Title: Proteome of Methylobacterium extorquens PA1 recovered from Arabidopsis thaliana leaves (1 to 541 of 2167)

Methylobacterium extorquens PA1 is a bacterium that lives on leaf surfaces (the phyllosphere) and feeds on methanol released by plants. Here the bacteria were grown on Arabidopsis thaliana plants and then recovered from the leaves for protein analysis. The leaf surface contains trace rare-earth elements, which the bacterium can use in its lanthanide-dependent methanol dehydrogenase XoxF.

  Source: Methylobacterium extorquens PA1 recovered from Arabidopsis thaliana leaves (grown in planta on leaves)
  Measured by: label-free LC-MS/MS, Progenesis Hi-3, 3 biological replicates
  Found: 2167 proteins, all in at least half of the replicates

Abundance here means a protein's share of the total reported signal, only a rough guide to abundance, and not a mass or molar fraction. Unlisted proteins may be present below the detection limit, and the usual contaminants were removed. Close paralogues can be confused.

id	description	organism	share (%)
WP_012253966.1	phasin		4.4
WP_003600727.1	hypothetical protein		4.2
WP_003597654.1	hypothetical protein		2.7
WP_012255763.1	phosphate ABC transporter substrate-binding protein PstS		2.6
WP_012253676.1	phasin		2.5
WP_003597961.1	hypothetical protein		1.7
WP_003601364.1	acetyl-CoA acetyltransferase		1.4
WP_012253342.1	hypothetical protein		1.2
WP_003597162.1	hypothetical protein		1.1
WP_003598034.1	elongation factor Ts		1.1
WP_003597665.1	ATP synthase subunit beta		1
WP_012254673.1	aldehyde dehydrogenase		0.98
WP_012255775.1	hypothetical protein		0.83
WP_012255468.1	hypothetical protein		0.8
WP_015824133.1	peptidase M4		0.76
WP_012252835.1	cyclic nucleotide-binding protein		0.74
WP_003602263.1	membrane protein		0.7
WP_003597539.1	50S ribosomal protein L7/L12		0.68
WP_012255555.1	MucR family transcriptional regulator		0.66
WP_042509235.1	hypothetical protein		0.61
WP_003600520.1	type I glutamate--ammonia ligase		0.61
WP_003597667.1	ATP synthase subunit alpha		0.61
WP_012254122.1	NAD(P) transhydrogenase subunit alpha		0.61
WP_012254299.1	cold-shock protein		0.56
WP_012253157.1	hypothetical protein		0.55
WP_012252841.1	cold-shock protein		0.54
WP_012255806.1	membrane protein		0.51
WP_012254567.1	superoxide dismutase		0.49
WP_012255743.1	serine peptidase	Methylobacterium extorquens	0.46
WP_012254834.1	hypothetical protein		0.46
WP_012253154.1	hypothetical protein		0.46
WP_003603561.1	glucose dehydrogenase		0.41
WP_012252794.1	hypothetical protein		0.41
WP_012252703.1	hypothetical protein		0.4
WP_003603560.1	thiol reductase thioredoxin		0.4
WP_012254971.1	hypothetical protein		0.4
WP_003599935.1	cysteine synthase A		0.39
WP_042508873.1	pyruvate dehydrogenase complex E1 component subunit beta		0.39
WP_012255014.1	hypothetical protein		0.38
WP_012254222.1	ABC transporter substrate-binding protein		0.38
WP_003597628.1	CoA ester lyase		0.38
WP_012253913.1	DNA-binding protein		0.37
WP_012254708.1	beta-ketoacyl-ACP reductase		0.36
WP_003599109.1	hypothetical protein		0.35
WP_003607126.1	DNA starvation/stationary phase protection protein		0.35
WP_003601795.1	hypothetical protein		0.35
WP_003602180.1	sulfate transporter subunit		0.34
WP_003600046.1	hypothetical protein		0.34
WP_012255637.1	peptidyl-prolyl cis-trans isomerase		0.34
WP_003599890.1	malate dehydrogenase		0.32
WP_003600710.1	alkyl hydroperoxide reductase		0.32
WP_004446348.1	hypothetical protein		0.32
WP_012254136.1	hypothetical protein		0.31
WP_004446455.1	NAD synthetase		0.31
WP_012254020.1	ethyl tert-butyl ether degradation protein EthD		0.3
WP_012253746.1	glutathione-dependent formaldehyde dehydrogenase		0.29
WP_012254144.1	pyruvate dehydrogenase complex dihydrolipoamide acetyltransferase		0.28
WP_012253842.1	trigger factor		0.28
WP_012253211.1	Tat pathway signal protein		0.28
WP_042509055.1	hypothetical protein		0.27
WP_015952093.1	aldo/keto reductase		0.26
WP_012254145.1	dihydrolipoyl dehydrogenase		0.26
WP_003597663.1	F0F1 ATP synthase subunit epsilon		0.26
WP_012253230.1	dihydrolipoamide succinyltransferase		0.25
WP_003604409.1	pyridoxamine 5'-phosphate oxidase		0.24
WP_003600675.1	30S ribosomal protein S1		0.24
WP_003604770.1	hypothetical protein		0.24
WP_003601348.1	hypothetical protein		0.23
WP_012254026.1	hypothetical protein		0.23
WP_012255023.1	serine peptidase	Methylobacterium extorquens	0.23
WP_012253156.1	hypothetical protein		0.23
WP_012253093.1	peptidyl-prolyl cis-trans isomerase		0.22
WP_003597092.1	50S ribosomal protein L4		0.22
WP_003598253.1	hypothetical protein		0.22
WP_003597457.1	pyruvate dehydrogenase (acetyl-transferring) E1 component subunit alpha		0.21
WP_003604433.1	bacterioferritin		0.21
WP_012253150.1	electron transfer flavoprotein subunit beta		0.21
WP_004446280.1	50S ribosomal protein L9		0.2
WP_003597551.1	polyribonucleotide nucleotidyltransferase		0.2
WP_042508758.1	copper chaperone		0.2
WP_012253231.1	dihydrolipoyl dehydrogenase		0.2
WP_012253675.1	hypothetical protein		0.19
WP_012254444.1	aldehyde-activating protein		0.19
WP_012255586.1	MexE family multidrug efflux RND transporter periplasmic adaptor subunit		0.19
WP_003603148.1	hypothetical protein		0.19
WP_012252600.1	hypothetical protein		0.19
WP_003606058.1	hypothetical protein		0.19
WP_003597301.1	hypothetical protein		0.19
WP_003600250.1	MucR family transcriptional regulator		0.19
WP_003598033.1	30S ribosomal protein S2		0.18
WP_003602245.1	peptidylprolyl isomerase		0.18
WP_042508697.1	hypothetical protein		0.18
WP_012255329.1	hypothetical protein	Methylobacterium extorquens	0.18
WP_012254123.1	NAD synthetase		0.18
WP_012253799.1	hypothetical protein		0.17
WP_012252544.1	hypothetical protein		0.17
WP_003597114.1	DNA-directed RNA polymerase subunit alpha		0.17
WP_012252758.1	pseudoazurin		0.17
WP_004447767.1	elongation factor G		0.17
WP_003602992.1	hypothetical protein		0.17
WP_003597107.1	50S ribosomal protein L29		0.16
WP_003603692.1	50S ribosomal protein L19		0.16
WP_004447768.1	30S ribosomal protein S7		0.16
WP_012254135.1	catalase		0.16
WP_012254639.1	invasion protein		0.16
WP_012253634.1	tautomerase		0.16
WP_012252891.1	hypothetical protein		0.16
WP_012253743.1	peroxiredoxin		0.16
At4g22485	Bifunctional inhibitor/lipid-transfer protein/seed storage 2S albumin superfamily protein	Arabidopsis thaliana	0.16
WP_012252340.1	iron ABC transporter substrate-binding protein		0.16
WP_003603986.1	transcriptional regulator		0.16
WP_012253580.1	aspartate aminotransferase		0.16
WP_003604821.1	hypothetical protein		0.15
WP_003597138.1	30S ribosomal protein S8		0.15
WP_012254595.1	O-acetylhomoserine aminocarboxypropyltransferase		0.15
WP_012253362.1	serine--glyoxylate aminotransferase		0.14
WP_012253974.1	hemolysin		0.14
WP_003601632.1	hypothetical protein		0.14
WP_012254707.1	polyhydroxyalkanoate synthesis repressor PhaR		0.14
WP_003599589.1	malic protein NAD-binding		0.14
WP_003605905.1	porin	Methylobacterium extorquens	0.14
At3g47070	LOCATED IN: thylakoid, chloroplast thylakoid membrane, chloroplast, chloroplast envelope	Arabidopsis thaliana	0.14
WP_003597981.1	hypothetical protein		0.14
WP_012253753.1	catalase		0.14
PRXQ	Peroxiredoxin Q, chloroplastic	Arabidopsis thaliana	0.14
WP_012253227.1	succinate--CoA ligase subunit beta		0.14
WP_012255117.1	30S ribosomal protein S6		0.14
WP_003597108.1	30S ribosomal protein S17		0.13
WP_012253008.1	hypothetical protein		0.13
WP_012255127.1	hypothetical protein		0.13
WP_003597142.1	50S ribosomal protein L5		0.13
WP_003601188.1	protein-export chaperone SecB		0.13
WP_003597538.1	50S ribosomal protein L10		0.13
WP_003597102.1	30S ribosomal protein S3		0.13
WP_003598707.1	peptidase S41		0.13
WP_003597509.1	50S ribosomal protein L1		0.13
WP_004446670.1	hypothetical protein		0.13
WP_003598898.1	cold-shock protein		0.12
WP_012254599.1	molecular chaperone GroEL		0.12
WP_012253653.1	50S ribosomal protein L6		0.12
WP_012253369.1	pterin dehydratase		0.12
WP_012253700.1	hypothetical protein		0.12
WP_015821633.1	murein transglycosylase		0.12
WP_012254847.1	chloroperoxidase		0.12
WP_003605194.1	hypothetical protein		0.12
WP_003600785.1	phosphate transport system regulatory protein PhoU		0.12
WP_003603800.1	molecular chaperone GroES		0.12
WP_042508832.1	cyclase/dehydrase		0.12
WP_012255842.1	photosynthetic reaction center subunit H		0.12
WP_012255090.1	quinone oxidoreductase		0.12
WP_003601035.1	monothiol glutaredoxin, Grx4 family		0.12
WP_003597540.1	DNA-directed RNA polymerase subunit beta		0.12
WP_003602933.1	50S ribosomal protein L31		0.12
WP_012255545.1	MucR family transcriptional regulator		0.12
WP_003606302.1	hypothetical protein		0.11
WP_012255490.1	helicase		0.11
ZZ_FGCZCont0179			0.11
WP_012254734.1	heat-shock protein Hsp20		0.11
WP_012252762.1	acetyl-CoA carboxylase, biotin carboxyl carrier protein		0.11
At4g22505	Bifunctional inhibitor/lipid-transfer protein/seed storage 2S albumin superfamily protein	Arabidopsis thaliana	0.11
WP_012252099.1	crotonyl-CoA carboxylase/reductase		0.11
WP_012255389.1	hypothetical protein		0.11
WP_003600395.1	ATP-dependent Clp protease proteolytic subunit		0.11
PPDK	Pyruvate, phosphate dikinase 1, chloroplastic	Arabidopsis thaliana	0.11
ZZ_FGCZCont0099			0.11
WP_003606859.1	catalase		0.1
WP_012255053.1	NADP oxidoreductase		0.1
WP_012252591.1	hypothetical protein		0.1
WP_012253650.1	50S ribosomal protein L15		0.1
WP_042508890.1	acetyl-CoA carboxylase		0.1
WP_003598054.1	ribosome recycling factor		0.1
WP_003597269.1	ketol-acid reductoisomerase		0.1
WP_003599341.1	hypothetical protein		0.1
WP_012254141.1	membrane protein		0.1
WP_003601810.1	membrane protein		0.099
WP_012253228.1	succinate--CoA ligase subunit alpha		0.099
WP_042509101.1	hypothetical protein		0.099
WP_012255754.1	hypothetical protein		0.098
WP_012255172.1	DNA-directed RNA polymerase subunit beta'		0.098
WP_003606527.1	CoA ester lyase		0.097
WP_012252836.1	cysteine desulfurase		0.097
WP_012252693.1	RNA polymerase factor sigma-32		0.096
WP_042508754.1	universal stress protein UspA		0.096
WP_003601128.1	serine hydroxymethyltransferase		0.095
WP_012253655.1	hypothetical protein		0.095
WP_012251891.1	hypothetical protein		0.094
WP_003603897.1	citrate (Si)-synthase		0.094
WP_003606880.1	peptidase S1		0.094
WP_012255792.1	membrane protein		0.094
WP_012254973.1	TetR family transcriptional regulator		0.093
WP_042508715.1	XRE family transcriptional regulator		0.093
WP_012252473.1	heme biosynthesis protein HemY		0.093
WP_042509090.1	hypothetical protein		0.093
WP_012254433.1	alpha/beta hydrolase		0.093
WP_012254875.1	ribonuclease		0.092
WP_012254199.1	tungsten ABC transporter substrate-binding protein		0.092
WP_012254042.1	class II fumarate hydratase		0.092
WP_012252139.1	sulfonate ABC transporter substrate-binding protein		0.091
WP_003602604.1	GTP-binding protein		0.091
WP_012255344.1	manganese catalase		0.09
WP_012254730.1	ABC transporter permease		0.09
WP_012253965.1	hypothetical protein		0.09
WP_012252941.1	urease subunit alpha		0.089
RPS10	Small ribosomal subunit protein uS10m	Arabidopsis thaliana	0.089
WP_012252899.1	myristoyl transferase		0.089
WP_003599336.1	S-adenosylmethionine synthase		0.089
WP_003598207.1	transcription elongation factor GreA		0.089
WP_012253763.1	C4-dicarboxylate ABC transporter		0.088
WP_012252596.1	hypothetical protein		0.088
WP_003597508.1	50S ribosomal protein L11		0.088
WP_012252877.1	hypothetical protein		0.088
WP_012255776.1	SDR family oxidoreductase		0.088
WP_003598036.1	inorganic pyrophosphatase		0.088
WP_012255049.1	isochorismatase		0.087
WP_004446669.1	hypothetical protein		0.087
WP_003605380.1	cystathionine beta-lyase		0.087
WP_012254036.1	protease modulator HflK		0.086
WP_012253431.1	hypothetical protein		0.086
WP_012254034.1	serine protease		0.086
WP_012254663.1	hypothetical protein		0.085
WP_012252953.1	hypothetical protein		0.085
WP_003602880.1	iron transporter		0.084
WP_012253135.1	carbonate dehydratase		0.084
WP_012255243.1	carbonic anhydrase		0.084
WP_003601903.1	aldehyde-activating protein		0.084
WP_003604125.1	hypothetical protein		0.083
WP_012255279.1	MxaD protein		0.083
WP_003597094.1	50S ribosomal protein L23		0.082
WP_012254825.1	succinate dehydrogenase flavoprotein subunit		0.082
WP_003602509.1	IMP dehydrogenase		0.081
WP_012255360.1	electron transfer flavoprotein-ubiquinone oxidoreductase		0.081
WP_012254201.1	photosystem reaction center subunit H		0.081
WP_012253635.1	CoA ester lyase		0.081
WP_012253149.1	electron transfer flavoprotein subunit beta		0.08
WP_012254017.1	aconitate hydratase		0.08
WP_012254085.1	alpha-amylase		0.079
GBSS1	Granule-bound starch synthase 1, chloroplastic/amyloplastic	Arabidopsis thaliana	0.079
WP_012252833.1	mannose-6-phosphate isomerase		0.079
WP_012255635.1	peptidyl-prolyl cis-trans isomerase		0.079
WP_012255469.1	nitrate ABC transporter substrate-binding protein		0.079
WP_003597133.1	50S ribosomal protein L18		0.079
WP_004446858.1	30S ribosomal protein S9		0.079
WP_012255748.1	protein-L-isoaspartate O-methyltransferase		0.078
WP_012252205.1	hypothetical protein		0.078
WP_012254660.1	ABC transporter substrate-binding protein		0.078
WP_012254439.1	hypothetical protein		0.077
WP_012255202.1	hypothetical protein		0.077
WP_012254035.1	protease modulator HflC		0.077
WP_003601709.1	toluene tolerance protein		0.076
ZZ_FGCZCont0025	K2C1_HUMAN KERATIN, TYPE II CYTOSKELETAL 1 (CYTO		0.076
WP_012253520.1	hypothetical protein		0.076
WP_012255287.1	methanol oxidation system protein MoxJ		0.075
WP_012254743.1	universal stress protein A		0.075
WP_003601213.1	hypothetical protein		0.075
WP_012252233.1	hypothetical protein		0.074
WP_012252145.1	hypothetical protein		0.074
WP_003602849.1	hypothetical protein		0.074
At3g06530	Uncharacterized protein At3g06530	Arabidopsis thaliana	0.072
WP_012252649.1	hypothetical protein		0.072
WP_012253951.1	ubiquinol-cytochrome c reductase iron-sulfur subunit		0.071
WP_012254525.1	oxidoreductase		0.071
WP_012252619.1	hypothetical protein		0.07
rbcL	Ribulose bisphosphate carboxylase large chain	Arabidopsis thaliana	0.07
WP_012255790.1	hypothetical protein		0.069
WP_012252755.1	NADH-quinone oxidoreductase subunit E		0.068
WP_003598177.1	MBL fold metallo-hydrolase		0.067
WP_012254108.1	photosynthetic reaction center cytochrome C subunit		0.067
WP_003597632.1	malate--CoA ligase subunit alpha		0.067
WP_003604009.1	D-glycerate dehydrogenase		0.067
WP_012254073.1	transcription termination/antitermination protein NusA		0.066
WP_012255167.1	2-hydroxyhepta-2,4-diene-1,7-dioate isomerase		0.066
WP_003598614.1	oxidoreductase		0.065
PSB27-1	Photosystem II repair protein PSB27-H1, chloroplastic	Arabidopsis thaliana	0.065
WP_003597143.1	50S ribosomal protein L24		0.065
WP_012251831.1	DNA polymerase III subunit beta		0.064
WP_003597553.1	30S ribosomal protein S15		0.064
WP_003603318.1	C4-dicarboxylate ABC transporter		0.064
WP_012254420.1	hypothetical protein		0.064
WP_003601214.1	3-hydroxybutyryl-CoA dehydrogenase		0.064
WP_042508983.1	hypothetical protein		0.064
WP_012254917.1	hypothetical protein		0.064
WP_003604694.1	(2Fe-2S) ferredoxin		0.063
WP_003599321.1	50S ribosomal protein L28		0.063
WP_012253681.1	acyl-CoA dehydrogenase		0.063
WP_012252731.1	antibiotic biosynthesis monooxygenase		0.063
WP_012252094.1	methylmalonyl-CoA carboxyltransferase		0.063
WP_012253652.1	30S ribosomal protein S5		0.062
WP_012255580.1	transketolase		0.062
AT4G11160	translation initiation factor IF-2	Arabidopsis thaliana	0.062
WP_012254431.1	oxidoreductase		0.062
WP_015950686.1	c-type cytochrome, methanol metabolism-related		0.062
WP_012255556.1	N-acetyl-gamma-glutamyl-phosphate reductase		0.061
WP_003597105.1	50S ribosomal protein L16		0.061
SMC3	Structural maintenance of chromosomes protein 3	Arabidopsis thaliana	0.061
WP_012255434.1	L-asparaginase		0.061
WP_012255599.1	hypothetical protein		0.061
WP_012253018.1	cysteine synthase A		0.061
WP_012253819.1	hypothetical protein		0.06
WP_012254736.1	universal stress protein A		0.06
WP_012255423.1	amidohydrolase		0.059
AT5G44020.1	HAD superfamily, subfamily IIIB acid phosphatase		0.059
WP_012252699.1	3-beta-hydroxy-Delta(5)-steroid dehydrogenase		0.059
WP_003607156.1	hypothetical protein		0.058
WP_015821049.1	RNA polymerase sigma factor RpoD		0.058
WP_012252313.1	hypothetical protein		0.058
WP_012253693.1	single-stranded DNA-binding protein		0.058
NRP1	Nodulin-related protein 1	Arabidopsis thaliana	0.058
WP_012253229.1	2-oxoglutarate dehydrogenase subunit E1		0.057
WP_003600786.1	phosphate ABC transporter ATP-binding protein		0.057
WP_012253579.1	RNA degradosome polyphosphate kinase		0.057
WP_012252631.1	hypothetical protein		0.056
WP_012251990.1	MucR family transcriptional regulator		0.056
WP_003597118.1	30S ribosomal protein S11		0.056
WP_004446579.1	acylamide amidohydrolase		0.056
WP_003600526.1	nitrogen regulatory protein P-II 1		0.056
WP_012253506.1	hypothetical protein		0.056
PSBQ2	Oxygen-evolving enhancer protein 3-2, chloroplastic	Arabidopsis thaliana	0.056
WP_012255581.1	phosoglucose isomerase		0.056
RCA	Ribulose bisphosphate carboxylase/oxygenase activase, chloroplastic	Arabidopsis thaliana	0.056
WP_042508728.1	NADH-quinone oxidoreductase subunit G		0.056
WP_012752098.1	phosphoribosylaminoimidazolesuccinocarboxamide synthase		0.056
WP_012253702.1	membrane protein		0.055
WP_003598014.1	4-aminobutyrate aminotransferase		0.055
WP_012252135.1	peroxiredoxin		0.055
WP_012255758.1	hypothetical protein		0.055
WP_012255783.1	phosphatidylserine decarboxylase		0.055
WP_012253701.1	co-chaperone YbbN		0.055
WP_003597503.1	transcription termination/antitermination protein NusG		0.055
WP_003598264.1	acetolactate synthase small subunit		0.055
WP_012255325.1	dehydrogenase		0.054
WP_012255500.1	formate dehydrogenase subunit beta		0.054
WP_003599953.1	peptide chain release factor 1		0.054
WP_042508707.1	hypothetical protein		0.054
WP_003597100.1	50S ribosomal protein L22		0.054
WP_012252127.1	hypothetical protein		0.054
WP_003598087.1	hypothetical protein		0.054
WP_003604638.1	hypothetical protein		0.053
WP_012255150.1	DEAD/DEAH box helicase		0.053
WP_012255858.1	6-phosphogluconate dehydrogenase		0.053
WP_012252859.1	hypothetical protein		0.053
WP_012255215.1	hypothetical protein		0.053
WP_003597120.1	30S ribosomal protein S13		0.053
WP_012254534.1	cytochrome b561		0.053
WP_012252211.1	beta-ketoacyl-[acyl-carrier-protein] synthase I		0.052
WP_042509262.1	dimethylallyltransferase		0.052
WP_003604163.1	hypothetical protein		0.052
WP_003601547.1	30S ribosomal protein S16		0.051
WP_012252708.1	glutathione-dependent formaldehyde dehydrogenase		0.051
WP_012251846.1	short-chain dehydrogenase		0.051
WP_012252120.1	bifunctional ornithine acetyltransferase/N-acetylglutamate synthase		0.051
WP_003600268.1	sigma-54-dependent Fis family transcriptional regulator		0.051
WP_012252894.1	phosphatase		0.051
WP_012252479.1	molecular chaperone GroEL	Methylobacterium extorquens	0.051
WP_003599086.1	cold-shock protein		0.051
WP_012253368.1	carboxymethylenebutenolidase		0.05
WP_003601296.1	membrane protein		0.05
WP_012254250.1	D-alanyl-D-alanine carboxypeptidase		0.05
WP_003606448.1	adenosylhomocysteinase		0.05
WP_012253385.1	formyltransferase/hydrolase complex Fhc subunit B		0.05
WP_003606068.1	dihydroxy-acid dehydratase		0.05
WP_003600201.1	RNA polymerase-binding protein DksA		0.05
WP_012254661.1	ABC transporter substrate-binding protein		0.05
WP_012254404.1	class I poly(R)-hydroxyalkanoic acid synthase		0.05
WP_012254568.1	hypothetical protein		0.05
WP_012253972.1	3-mercaptopyruvate sulfurtransferase		0.049
WP_012255405.1	hypothetical protein		0.049
WP_012253952.1	cytochrome c		0.049
WP_012254464.1	ATP synthase subunit b 1		0.049
WP_012252124.1	hypothetical protein		0.048
WP_012253525.1	hypothetical protein		0.048
WP_003601120.1	DSBA oxidoreductase		0.048
WP_012253364.1	bifunctional protein MdtA		0.048
WP_003600393.1	endopeptidase La		0.048
WP_003606413.1	sulfate adenylyltransferase subunit 2		0.048
WP_012254980.1	hypothetical protein		0.047
WP_012253384.1	formylmethanofuran dehydrogenase subunit A		0.047
WP_042508798.1	ABC transporter substrate-binding protein		0.047
WP_042508714.1	hypothetical protein		0.047
WP_012253923.1	hydroxyacylglutathione hydrolase		0.047
WP_012252101.1	protein meaA		0.047
WP_012253651.1	50S ribosomal protein L30		0.046
WP_042508892.1	hypothetical protein		0.046
WP_003598297.1	30S ribosomal protein S20		0.046
WP_003600165.1	multidrug efflux RND transporter permease subunit		0.046
WP_003598016.1	PrkA family serine protein kinase		0.046
WP_042508825.1	sulfite reductase subunit alpha		0.046
WP_003598214.1	LysR family transcriptional regulator		0.046
WP_012253978.1	hypothetical protein		0.046
WP_003597543.1	hypothetical protein		0.045
WP_012253137.1	histidine phosphotransferase		0.045
WP_003600827.1	dihydropyrimidine dehydrogenase subunit A		0.045
WP_012254107.1	photosynthetic reaction center subunit M		0.045
WP_012255711.1	hypothetical protein		0.045
WP_004446369.1	SUF system Fe-S cluster assembly protein		0.045
WP_012252599.1	protease		0.045
WP_003601627.1	(2Fe-2S)-binding protein		0.044
WP_012253694.1	NADP-dependent oxidoreductase		0.044
WP_012254837.1	hypothetical protein		0.044
WP_012255416.1	superoxide dismutase		0.044
WP_012253645.1	50S ribosomal protein L2		0.044
WP_042508889.1	3,4-dihydroxy-2-butanone-4-phosphate synthase		0.044
WP_012253969.1	MFS transporter		0.044
WP_003606011.1	DNA-binding response regulator		0.044
WP_012253363.1	glycerate dehydrogenase		0.043
WP_003597343.1	O-acetylhomoserine aminocarboxypropyltransferase		0.043
WP_012752496.1	transcription termination factor Rho		0.043
WP_012255054.1	aldo/keto reductase		0.043
WP_012253654.1	50S ribosomal protein L14		0.043
WP_004446642.1	succinate dehydrogenase iron-sulfur subunit		0.043
WP_012254710.1	peptidase M29		0.043
WP_012254978.1	30S ribosomal protein S21		0.043
WP_003602879.1	DNA-directed RNA polymerase subunit omega		0.043
WP_012253094.1	preprotein translocase subunit SecA		0.043
WP_012254659.1	alkanesulfonate monooxygenase		0.043
WP_003603414.1	DNA recombination/repair protein RecA		0.043
WP_012254490.1	hypothetical protein		0.043
WP_012254693.1	hypothetical protein		0.042
WP_012251839.1	phosphoribosylformylglycinamidine synthase II		0.042
WP_012252710.1	NAD(P)-dependent oxidoreductase		0.042
WP_012252109.1	hypothetical protein		0.042
WP_012252875.1	GlcNAc-PI de-N-acetylase		0.041
WP_042508794.1	universal stress protein UspA		0.041
WP_012253162.1	calcium-binding protein		0.041
WP_041357436.1	adenylosuccinate synthetase		0.041
WP_012254611.1	nitrate ABC transporter substrate-binding protein		0.041
WP_012254880.1	SfnB family sulfur acquisition oxidoreductase		0.041
WP_012255203.1	hypothetical protein		0.041
WP_012255070.1	alcohol dehydrogenase		0.041
WP_012253504.1	hypothetical protein		0.04
PME3	Pectinesterase/pectinesterase inhibitor 3	Arabidopsis thaliana	0.04
WP_012255534.1	DEAD/DEAH box helicase		0.04
WP_012252330.1	beta-ketoacyl-ACP reductase		0.04
WP_003602914.1	fructose-1,6-bisphosphate aldolase		0.04
WP_012254636.1	urea ABC transporter substrate-binding protein		0.04
WP_012254086.1	trehalose synthase		0.039
WP_012255148.1	Fe-S cluster assembly protein SufD		0.039
WP_012254544.1	UTP--glucose-1-phosphate uridylyltransferase		0.039
WP_003606929.1	metallothionein		0.039
WP_003603089.1	50S ribosomal protein L27		0.039
WP_012252329.1	malonyl CoA-acyl carrier protein transacylase		0.039
WP_003599504.1	inositol monophosphatase		0.039
WP_012252844.1	hypothetical protein		0.039
WP_012253545.1	LemA family protein		0.039
WP_015952163.1	hypothetical protein		0.039
WP_003600217.1	hypothetical protein		0.039
WP_012253383.1	formylmethanofuran dehydrogenase subunit C		0.039
WP_012252664.1	polyisoprenoid-binding protein		0.039
WP_003604672.1	DNA gyrase subunit A		0.038
WP_012252119.1	hypothetical protein	Methylobacterium extorquens	0.038
WP_003599984.1	beta-ketoacyl-[acyl-carrier-protein] synthase II		0.038
WP_012254508.1	cobaltochelatase subunit CobS		0.038
WP_003597383.1	cation acetate symporter		0.038
WP_012253605.1	DNA-binding protein		0.038
WP_012254518.1	acetyl-CoA acetyltransferase		0.038
WP_012255134.1	ABC transporter		0.038
WP_003602030.1	aspartyl-tRNA amidotransferase subunit B		0.038
WP_003597927.1	O-acetylhomoserine aminocarboxypropyltransferase		0.038
WP_003606334.1	heavy metal transporter		0.038
WP_004446860.1	50S ribosomal protein L13		0.037
WP_012254586.1	cell wall assembly protein		0.037
WP_003606492.1	transcriptional regulator		0.037
WP_003606693.1	energy-dependent translational throttle protein EttA		0.037
WP_042508895.1	PLP-dependent threonine dehydratase		0.037
WP_012252356.1	hypothetical protein		0.037
WP_004446854.1	transporter		0.037
WP_012252831.1	alkanesulfonate monooxygenase		0.037
WP_003602243.1	carbohydrate kinase		0.037
WP_012255740.1	oxidoreductase		0.037
WP_003601051.1	hypothetical protein		0.037
WP_041357542.1	urease subunit beta		0.037
WP_015951539.1	hypothetical protein		0.037
WP_012252140.1	nucleotide exchange factor GrpE		0.037
WP_012254253.1	succinyl-CoA--3-ketoacid-CoA transferase		0.036
CAT2/CAT1	Catalase-2	Arabidopsis thaliana	0.036
WP_012255716.1	preprotein translocase subunit SecG		0.036
WP_012254477.1	NYN domain-containing protein		0.036
WP_041358684.1	alkaline phosphatase		0.036
WP_003600744.1	hypothetical protein		0.036
WP_012253768.1	glyoxalase		0.036
WP_012254252.1	succinyl-CoA--3-ketoacid-CoA transferase		0.036
WP_042508998.1	endoribonuclease		0.036
WP_012254407.1	dTDP-glucose 4,6-dehydratase		0.036
WP_012253977.1	acyl-CoA thioesterase		0.036
WP_012255857.1	gluconate 2-dehydrogenase		0.036
WP_012253816.1	methylmalonyl-CoA mutase		0.036
WP_012253192.1	hypothetical protein		0.036
WP_012253820.1	dTDP-4-dehydrorhamnose 3,5-epimerase	Methylobacterium extorquens	0.035
WP_003604931.1	DSBA oxidoreductase		0.035
WP_012254114.1	hydroxypyruvate reductase		0.035
WP_003598100.1	hypothetical protein		0.035
WP_012254204.1	hypothetical protein		0.035
WP_012252175.1	alpha/beta hydrolase		0.035
WP_003598206.1	carbamoyl phosphate synthase large subunit		0.035
WP_004447263.1	nitrogen regulatory protein P-II 1		0.034
WP_042508917.1	nitrate ABC transporter substrate-binding protein		0.034
WP_012254447.1	NADPH:quinone oxidoreductase		0.034
WP_012254075.1	aspartate-semialdehyde dehydrogenase		0.034
WP_012254975.1	pyrroline-5-carboxylate reductase		0.034
WP_012254537.1	glutamate synthase		0.034
WP_012255622.1	hypothetical protein		0.034
WP_012253505.1	homoserine dehydrogenase		0.033
At1g75040	Pathogenesis-related protein 5	Arabidopsis thaliana	0.033
WP_003600394.1	ATP-dependent Clp protease ATP-binding subunit ClpX		0.033
WP_003601125.1	F0F1 ATP synthase subunit C		0.033
WP_012252592.1	peptide-methionine (R)-S-oxide reductase		0.033
WP_012253936.1	3-isopropylmalate dehydrogenase		0.033
WP_012253607.1	transcriptional regulator		0.033
WP_003604530.1	inositol monophosphatase		0.033
WP_012252423.1	aminotransferase		0.033
WP_012255602.1	acylaldehyde oxidase		0.032
WP_003598607.1	carbon starvation protein A		0.032
WP_012253649.1	MBL fold metallo-hydrolase		0.032
WP_012252970.1	amino acid ABC transporter substrate-binding protein		0.032
WP_012255720.1	peptidyl-prolyl cis-trans isomerase		0.032
WP_003601801.1	hypothetical protein		0.032
WP_003600665.1	GMP synthase		0.032
WP_004446308.1	cold-shock protein		0.032
WP_012253821.1	dTDP-glucose 4,6-dehydratase	Methylobacterium extorquens	0.032
RBCS-3B/RBCS-2B	Ribulose bisphosphate carboxylase small subunit 3B, chloroplastic	Arabidopsis thaliana	0.031
WP_012254018.1	antibiotic biosynthesis monooxygenase		0.031
WP_042508734.1	hypothetical protein		0.031
WP_012253979.1	DNA gyrase subunit B		0.031
WP_012255226.1	ketoacyl reductase		0.031
WP_003598011.1	integration host factor subunit alpha		0.031
WP_012255600.1	pyrrolo-quinoline quinone		0.031
WP_012253250.1	type 11 methyltransferase		0.031
WP_003606485.1	ubiquinone/menaquinone biosynthesis methyltransferase		0.031
WP_012255501.1	formate dehydrogenase subunit alpha		0.031
RBCS-1A	Ribulose bisphosphate carboxylase small subunit 1A, chloroplastic	Arabidopsis thaliana	0.031
WP_012253576.1	phosphoribosylformylglycinamidine cyclo-ligase		0.031
WP_012252943.1	urease subunit gamma		0.031
WP_012253438.1	cold-shock protein		0.031
WP_012251926.1	alpha/beta hydrolase		0.031
WP_042508992.1	aspartate--tRNA ligase		0.031
WP_012254516.1	3-hydroxyacyl-CoA dehydrogenase		0.031
WP_012253019.1	peptidoglycan-binding protein		0.03
WP_012253698.1	oxidoreductase		0.03
WP_012254401.1	hypothetical protein		0.03
WP_012253912.1	hypothetical protein		0.03
WP_004446364.1	ABC transporter ATP-binding protein		0.03
WP_012254560.1	hypothetical protein		0.03

Two phasins, proteins that coat polyhydroxybutyrate storage granules, rank among the most abundant, along with the phosphate-binding protein PstS of a high-affinity phosphate uptake system. Many of the top proteins are uncharacterized. Because the bacteria were recovered from leaves, some Arabidopsis proteins were carried over into the sample.